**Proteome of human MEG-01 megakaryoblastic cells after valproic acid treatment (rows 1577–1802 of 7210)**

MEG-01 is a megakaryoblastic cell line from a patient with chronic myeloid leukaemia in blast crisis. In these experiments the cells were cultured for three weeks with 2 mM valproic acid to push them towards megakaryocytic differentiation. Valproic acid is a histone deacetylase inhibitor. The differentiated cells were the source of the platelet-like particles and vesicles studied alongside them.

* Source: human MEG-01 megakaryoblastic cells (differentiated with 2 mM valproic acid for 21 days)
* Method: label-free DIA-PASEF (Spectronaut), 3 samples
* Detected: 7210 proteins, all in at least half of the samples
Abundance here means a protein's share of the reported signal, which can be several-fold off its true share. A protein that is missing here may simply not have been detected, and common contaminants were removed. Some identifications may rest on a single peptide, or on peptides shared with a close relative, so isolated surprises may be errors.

STING1: 110 ppm; DDX46: 110 ppm; MMUT: 110 ppm; TUBAL3: 100 ppm; LUC7L3: 100 ppm; BYSL: 100 ppm; CD99: 100 ppm; HPDL: 100 ppm; NCBP1: 100 ppm; NOC2L: 100 ppm; BROX: 100 ppm; MRPS9: 100 ppm; IMPA1: 100 ppm; UBA3: 100 ppm; ARPC1A: 100 ppm; PRKAR2B: 100 ppm; ALDOC: 100 ppm; PTPRC: 100 ppm; OSBP: 100 ppm; GOLGB1: 100 ppm; SEC16A: 100 ppm; SLC20A1: 100 ppm; CMTM5: 100 ppm; SLX9: 100 ppm; MPV17L2: 100 ppm; MT-ND4: 100 ppm; ITPA: 100 ppm.
COQ8A: 100 ppm; MEMO1: 100 ppm; RRP12: 100 ppm; MAGED2: 100 ppm; ATP2A3: 100 ppm; NDUFV1: 100 ppm; GMDS: 100 ppm; TPMT: 100 ppm; WDR36: 100 ppm; SLTM: 100 ppm; CYFIP2: 100 ppm; ATP2A1: 100 ppm; MTHFD2: 100 ppm; PWP2: 100 ppm; VAMP8: 100 ppm; WDR26: 100 ppm; ABCC4: 100 ppm; YIPF5: 100 ppm; PLS3: 100 ppm; VCX/VCX3B/VCX2/…: 100 ppm; ERMP1: 100 ppm; TOMM40L: 100 ppm; STRN: 100 ppm; GORASP2: 100 ppm; TCEA1: 100 ppm; TFG: 100 ppm; SAE1: 100 ppm.
GUK1: 100 ppm; CHTOP: 100 ppm; WIPF1: 100 ppm; NAPG: 100 ppm; NUCB1: 100 ppm; EIF3D: 100 ppm; ESAM: 100 ppm; SCCPDH: 100 ppm; SCAMP3: 100 ppm; GRHPR: 100 ppm; EIF4EBP1: 100 ppm; MYO1C: 100 ppm; UBE2L6: 100 ppm; ELAPOR2: 100 ppm; ARHGAP18: 100 ppm; CIAPIN1: 100 ppm; RPA1: 100 ppm; SRPRA: 100 ppm; PPP6C: 100 ppm; PPIC: 100 ppm; DBT: 100 ppm; NRAS: 99 ppm; TMEM205: 99 ppm; TIAL1: 99 ppm; IPO7: 99 ppm; RBM26: 99 ppm; FHOD1: 99 ppm.
DNAJC9: 99 ppm; PDLIM5: 99 ppm; CD74: 99 ppm; MAP1B: 99 ppm; MAPK15: 99 ppm; MRPL21: 99 ppm; SPRYD4: 99 ppm; SMARCA2: 99 ppm; LAPTM5: 99 ppm; LYAR: 99 ppm; CAD: 99 ppm; RPS6KA1: 98 ppm; ATP5IF1: 98 ppm; COX7B: 98 ppm; PDF: 98 ppm; ATP2B4: 98 ppm; EHD4: 98 ppm; PACSIN2: 98 ppm; TMEM245: 98 ppm; SUMO1: 98 ppm; QRSL1: 97 ppm; COPS6: 97 ppm; ACAD9: 97 ppm; SEPTIN9: 97 ppm; DDX24: 97 ppm; ABI1: 97 ppm; NMT1: 97 ppm.
UTP18: 97 ppm; FOXK1: 97 ppm; IREB2: 97 ppm; VMA21: 97 ppm; NCKAP1: 97 ppm; CSTF3: 97 ppm; CHMP1B: 96 ppm; CNPY3: 96 ppm; NAGK: 96 ppm; MTCH1: 96 ppm; ATP6V1C1: 96 ppm; GSS: 96 ppm; FAM98A: 96 ppm; NCKAP1L: 96 ppm; UQCRQ: 96 ppm; AP1B1: 96 ppm; TMED5: 96 ppm; AAK1: 96 ppm; SRSF5: 96 ppm; EFHD2: 95 ppm; AP3D1: 95 ppm; POLR2H: 95 ppm; RPA3: 95 ppm; PPP3CA: 95 ppm; RECQL: 95 ppm; INPPL1: 95 ppm; TXNRD1: 95 ppm.
RNASET2: 95 ppm; POLE3: 94 ppm; PNPLA6: 94 ppm; CUL2: 94 ppm; WDR12: 94 ppm; AGPAT5: 94 ppm; HUWE1: 94 ppm; PLOD3: 94 ppm; GAPVD1: 94 ppm; NDUFA6: 94 ppm; CASP7: 94 ppm; GMPS: 94 ppm; BABAM2: 94 ppm; NOP14: 94 ppm; TWF2: 93 ppm; DGUOK: 93 ppm; HACD3: 93 ppm; SURF1: 93 ppm; MCM3: 93 ppm; NR2F2: 93 ppm; BST2: 93 ppm; CISD2: 93 ppm; IWS1: 93 ppm; PCYOX1L: 93 ppm; NUP98: 93 ppm; GSPT2: 93 ppm; PRKAG1: 93 ppm.
IGF2BP2: 92 ppm; RHOT1: 92 ppm; CPQ: 92 ppm; MRPL14: 92 ppm; SNX6: 92 ppm; CUL3: 92 ppm; ARF6: 92 ppm; GOPC: 92 ppm; CHERP: 92 ppm; CHMP4B: 92 ppm; SELENOF: 92 ppm; ATXN2L: 92 ppm; ACOT8: 92 ppm; FHL2: 92 ppm; PFN2: 92 ppm; BAG2: 92 ppm; LAMP1: 92 ppm; SNW1: 91 ppm; FAM120A: 91 ppm; ZNF512: 91 ppm; SEC23B: 91 ppm; CLASP2: 91 ppm; BZW1: 91 ppm; RBM12: 91 ppm; PRPF3: 91 ppm; ATP5F1E/ATP5F1EP2: 91 ppm; MKNK1: 91 ppm.
PSMD13: 91 ppm; SPNS1: 91 ppm; CBX1: 90 ppm; SUN2: 90 ppm; GOLGA7: 90 ppm; AKAP12: 90 ppm; SPARC: 90 ppm; IDI1: 90 ppm; POLR2F: 90 ppm; PAPSS1: 90 ppm; NUMA1: 90 ppm; SUCLA2: 90 ppm; NEK9: 90 ppm; MRPS28: 90 ppm; COQ5: 90 ppm; RMND1: 90 ppm; DHRS13: 90 ppm; LAT2: 89 ppm; OAS3: 89 ppm; GBP5: 89 ppm; UBA2: 89 ppm; CTNNBL1: 89 ppm; ACADS: 89 ppm; DYNC1LI1: 89 ppm; RBM22: 89 ppm; GBP2: 89 ppm; RBM28: 89 ppm.
NSDHL: 89 ppm; MT-ATP8: 89 ppm; MRPS25: 89 ppm; UBE2O: 88 ppm; FEN1: 88 ppm; C2orf88: 88 ppm; WAS: 88 ppm; RAB5A: 88 ppm; OSBPL9: 88 ppm; ARL3: 88 ppm.